LOC100793973 (Peroxidase), Glycine max

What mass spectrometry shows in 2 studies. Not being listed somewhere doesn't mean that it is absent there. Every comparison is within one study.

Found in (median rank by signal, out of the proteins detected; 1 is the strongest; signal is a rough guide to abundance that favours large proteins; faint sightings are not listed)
- leaf — no. 1600 of 7200 (1 study)
- root — no. 2600 of 5500 (1 study)

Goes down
- roots including hypocotyl of 4-day-old soybean seedlings, cultivar Enrei; flooding (2 days) vs non-flooded, in wild type: 1.6× (n=3)